Mitochondrial protein composition of heart versus skeletal muscle in fed mice (Mus musculus) (1 to 139 of 278)

Mitochondria isolated from the heart and from skeletal muscle of fed mice were compared by label-free LC-MS/MS. Each protein was expressed as a share of total mitochondrial protein signal before comparison. Differences therefore reflect how the mitochondria of the two muscles are specialised, not how many mitochondria each tissue contains.

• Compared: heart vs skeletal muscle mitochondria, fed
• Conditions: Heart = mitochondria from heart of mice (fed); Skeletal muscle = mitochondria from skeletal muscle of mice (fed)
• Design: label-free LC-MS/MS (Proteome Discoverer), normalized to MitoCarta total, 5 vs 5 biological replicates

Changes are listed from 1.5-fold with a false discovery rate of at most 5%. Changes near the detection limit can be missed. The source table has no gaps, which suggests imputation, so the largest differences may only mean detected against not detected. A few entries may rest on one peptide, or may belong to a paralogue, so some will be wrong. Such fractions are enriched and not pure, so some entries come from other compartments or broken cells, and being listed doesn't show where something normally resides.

Of 580 proteins compared, 155 were higher and 123 lower in “Heart” than in “Skeletal muscle”.

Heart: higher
Gene name	Protein id	Fold change	Replicates agreeing	q
Fars2	Q99M01	55×	5/5	2e-09
Slc16a1	P53986	32×	5/5	6e-06
Tbrg4	Q91YM4	26×	5/5	5e-10
Slc25a5	P51881	25×	5/5	5e-15
Amacr	O09174	23×	5/5	4e-10
Prodh	Q9WU79	21×	5/5	1e-06
Acox1	Q9R0H0	16×	5/5	8e-10
Mrpl55	Q9CZ83	15×	5/5	2e-09
Mcee	Q9D1I5	14×	5/5	6e-12
Mdh1	P14152	14×	5/5	2e-08
Atp5if1	O35143	12×	5/5	1e-10
Dars2	Q8BIP0	11×	5/5	9e-05
Echdc2	Q3TLP5	11×	5/5	7e-08
Slc25a22	Q9D6M3	9.9×	5/5	6e-10
Acss1	Q99NB1	8.9×	5/5	9e-09
Nudt8	Q9CR24	7.5×	5/5	3e-09
Glod4	Q9CPV4	7.5×	5/5	1e-07
Mlycd	Q99J39	7.4×	5/5	1e-08
Fdxr	Q61578	7.4×	5/5	3e-09
Mcur1	Q9CXD6	7×	5/5	5e-08
Hint3	Q9CPS6	7×	5/5	3e-08
Spr	Q64105	7×	5/5	1e-06
Ccdc90b	Q8C3X2	6.5×	5/5	1e-08
Sco2	Q8VCL2	6.4×	5/5	2e-09
Acaa1a	Q921H8	6.4×	5/5	1e-06
Nnt	Q61941	6.3×	5/5	2e-10
Tmem126a	Q9D8Y1	6.2×	5/5	5e-09
Ech1	O35459	6.1×	5/5	1e-11
Cyb5a	P56395	5.8×	5/5	2e-05
Flad1	Q8R123	5.5×	5/5	0.0004
Rhot1	Q8BG51	5.4×	5/5	2e-06
Dbi	P31786	5.1×	5/5	5e-07
Gstk1	Q9DCM2	5×	5/5	4e-11
Echdc3	Q9D7J9	4.5×	5/5	5e-09
Msra	Q9D6Y7	4.4×	5/5	1e-07
Cat	P24270	4.4×	5/5	1e-07
Slc25a42	Q8R0Y8	4.2×	5/5	6e-07
Tars2	Q3UQ84	4.2×	5/5	7e-07
Aldh1l2	Q8K009	4.1×	5/5	0.005
Tmlhe	Q91ZE0	4×	5/5	8e-07
Acot2	Q9QYR9	4×	5/5	1e-09
Mfn1	Q811U4	4×	5/5	6e-09
Hsd17b4	P51660	3.9×	5/5	8e-09
Ak4	Q9WUR9	3.9×	5/5	7e-10
Hsdl2	Q2TPA8	3.8×	5/5	2e-08
Supv3l1	Q80YD1	3.8×	5/5	2e-07
Spg7	Q3ULF4	3.8×	5/5	2e-07
Rmdn1	Q9DCV4	3.8×	5/5	4e-10
Idh2	P54071	3.8×	5/5	3e-09
Pdk1	Q8BFP9	3.7×	5/5	6e-09
Mtfp1	Q9CRB8	3.6×	5/5	9e-10
Mrpl47	Q8K2Y7	3.6×	5/5	6e-06
Mrps30	Q9D0G0	3.5×	5/5	7e-05
Scp2	P32020	3.5×	5/5	1e-07
Sirt3	Q8R104	3.4×	5/5	9e-07
Grsf1	Q8C5Q4	3.4×	5/5	3e-07
Thnsl1	Q8BH55	3.4×	5/5	0.0003
Mterf2	Q8BKY8	3.3×	5/5	1e-07
Mtx2	O88441	3.3×	5/5	5e-09
Afg3l1	Q920A7	3.2×	5/5	0.006
Poldip2	Q91VA6	3.2×	5/5	3e-06
Agk	Q9ESW4	3.2×	5/5	3e-06
Slc30a9	Q5IRJ6	3×	5/5	0.001
Rdh13	Q8CEE7	3×	5/5	3e-07
Cox20	Q9D7J4	3×	5/5	2e-07
Acyp2	P56375	2.9×	5/5	3e-05
Mrps35	Q8BJZ4	2.9×	5/5	6e-07
Ndufaf7	Q9CWG8	2.8×	5/5	2e-06
Cox7a2l	Q61387	2.8×	5/5	4e-08
Aldh5a1	Q8BWF0	2.8×	5/5	3e-07

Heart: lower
Symbol	Protein id	Fold change	Replicates agreeing	q
Gpd2	Q64521	75×	5/5	3e-14
Mcu	Q3UMR5	61×	5/5	3e-06
Pgam5	Q8BX10	15×	5/5	1e-06
Cyb5r1	Q9DB73	12×	5/5	6e-11
Serac1	Q3U213	11×	5/5	4e-05
Pdp1	Q3UV70	11×	5/5	1e-10
P4hb	P09103	11×	5/5	1e-07
Pdpr	Q7TSQ8	10×	5/5	4e-11
Wars2	Q9CYK1	10×	5/5	0.003
Nt5dc3	Q3UHB1	9.6×	5/5	4e-06
Cbr2	P08074	8.2×	5/5	3e-09
Nudt9	Q8BVU5	7.9×	5/5	0.001
Mpst	Q99J99	7.7×	5/5	6e-08
Akr1b7	P21300	6.3×	5/5	1e-07
Pptc7	Q6NVE9	5.6×	5/5	2e-08
Synj2bp	Q9D6K5	4.9×	5/5	8e-08
Tmem11	Q8BK08	4.7×	5/5	2e-09
Lactb	Q9EP89	4.3×	5/5	6e-09
Slc25a12	Q8BH59	4.3×	5/5	2e-12
Metap1d	Q9CPW9	4.2×	5/5	3e-05
Mtarc2	Q922Q1	4×	5/5	5e-07
Mfn2	Q80U63	3.8×	5/5	4e-05
Bckdk	O55028	3.8×	5/5	2e-07
Hdhd5	Q91WM2	3.7×	5/5	3e-07
Cox6a2	P43023	3.6×	5/5	9e-05
Gls	D3Z7P3	3.4×	5/5	1e-08
Coa7	Q921H9	3.4×	5/5	7e-06
Vdac1	Q60932	3.4×	5/5	4e-10
Glrx2	Q923X4	3.4×	5/5	6e-07
Gatc	Q8CBY0	3.4×	5/5	0.0003
Gsr	P47791	3.3×	5/5	4e-06
Tst	P52196	3.2×	5/5	2e-07
Stoml2	Q99JB2	3.1×	5/5	3e-07
Suox	Q8R086	3.1×	5/5	2e-09
Ucp3	P56501	3.1×	5/5	3e-07
Mul1	Q8VCM5	3.1×	5/5	0.0003
Fech	P22315	3×	5/5	5e-09
Cox8b	P48772	3×	5/5	0.04
Hk2	O08528	2.9×	5/5	7e-07
Qrsl1	Q9CZN8	2.9×	5/5	2e-09
Gfm2	Q8R2Q4	2.8×	5/5	5e-09
Chchd5	Q9CQP3	2.8×	5/5	0.0006
Vdac3	Q60931	2.7×	5/5	3e-09
Mrpl41	Q9CQN7	2.7×	5/5	0.0004
Fis1	Q9CQ92	2.6×	5/5	1e-06
Gadd45gip1	Q9CR59	2.6×	5/5	0.002
Acad8	Q9D7B6	2.5×	5/5	0.02
Nlrx1	Q3TL44	2.5×	5/5	3e-08
Ptrh2	Q8R2Y8	2.4×	5/5	0.0009
Coq8a	Q60936	2.4×	5/5	9e-08
Mrpl10	Q3TBW2	2.4×	5/5	0.002
Endog	O08600	2.4×	5/5	8e-08
Uqcc1	Q9CWU6	2.3×	5/5	0.0002
Abcb7	Q61102	2.3×	5/5	2e-05
Fdx2	Q9CPW2	2.3×	5/5	0.0004
Cryz	P47199	2.3×	5/5	0.0001
Clpp	O88696	2.2×	5/5	0.0006
Iscu	Q9D7P6	2.2×	5/5	6e-06
Spryd4	Q91WK1	2.2×	5/5	5e-06
Fundc2	Q9D6K8	2.2×	5/5	1e-05
Timm8b	P62077	2.2×	5/5	2e-07
Ndufaf8	A2AMZ4	2.2×	5/5	0.0001
Mrps5	Q99N87	2.2×	5/5	0.0002
Mrpl13	Q9D1P0	2.1×	5/5	0.04
Gatb	Q99JT1	2.1×	5/5	0.0003
Chchd2	Q9D1L0	2.1×	5/5	3e-06
Idh3g	P70404	2.1×	5/5	5e-09
Cisd1	Q91WS0	2.1×	5/5	2e-07
Mmab	Q9D273	2×	5/5	0.0001

Glycerol-3-phosphate dehydrogenase (Gpd2) and the calcium uniporter (Mcu) are far lower in heart mitochondria, consistent with the glycerophosphate shuttle of fast glycolytic muscle and the known low uniporter activity of cardiac mitochondria. The lactate/pyruvate transporter MCT1 (Slc16a1) and NAD(P) transhydrogenase (Nnt) are higher in heart. Several peroxisomal enzymes (Acox1, Acaa1a, Amacr) also score higher in heart, which may partly reflect peroxisomes carried along with the mitochondria.